## Sema3b – Semaphorin-3B in Mus musculus

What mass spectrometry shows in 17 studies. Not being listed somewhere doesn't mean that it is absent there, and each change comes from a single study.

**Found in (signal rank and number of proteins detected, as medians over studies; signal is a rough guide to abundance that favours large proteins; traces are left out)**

* RAW264.7 cells (Mus musculus with Streptococcus suis); #1600 of 2800 (1 study)
* thoracic aorta; #3100 of 7900 (1 study)
* cancer-associated fibroblasts; #2700 of 5500 (1 study)
* sciatic nerve; #3200 of 6700 (4 studies, 2600 to 3900)
* diaphragm; #4100 of 6100 (1 study)
* hepatoma cells; #5300 of 8600 (1 study)
* dorsal root ganglion; #5600 of 8800 (2 studies, 5100 to 6100)

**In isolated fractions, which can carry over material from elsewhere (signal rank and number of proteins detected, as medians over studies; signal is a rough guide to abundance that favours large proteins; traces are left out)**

* dermal fibroblasts, extracellular matrix; #33 of 250 (1 study)
* pancreatic ductal adenocarcinoma cells, integrin adhesion complexes; #87 of 420 (1 study)
* 8661 pancreatic cancer cells, culture medium; #400 of 2600 (1 study)
* 9091 pancreatic cancer cells, culture medium; #640 of 2700 (1 study)
* mesothelial cells, membranes; #1300 of 6000 (1 study)

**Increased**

* EpCAM+ colonic epithelial cells sorted from distal colon of C57BL/6 mice; wild-type C. rodentium-attached cells (6 dpi) vs uninfected: 1.6x (n=3)
* EpCAM+ colonic epithelial cells sorted from distal colon of C57BL/6 mice; CRM12 C. rodentium-attached cells (6 dpi) vs uninfected: 1.6x (n=3)
* intestinal epithelial cells isolated from the colon of mice; wild-type Citrobacter rodentium infection vs uninfected: 1.5x (n=2)

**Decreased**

* secreted proteins in concentrated culture supernatant of mouse 9091 pancreatic cancer cells; trametinib plus nintedanib (3 days) vs untreated: 29x (n=3)
* secreted proteins in concentrated culture supernatant of mouse 9091 pancreatic cancer cells; trametinib plus nintedanib (7 days) vs untreated: 10x (n=3)
* allograft tumors of mouse melanoma cells grown in C57BL/6 mice; Ndufs4 knockout vs non-targeting control: 1.4x (n=4)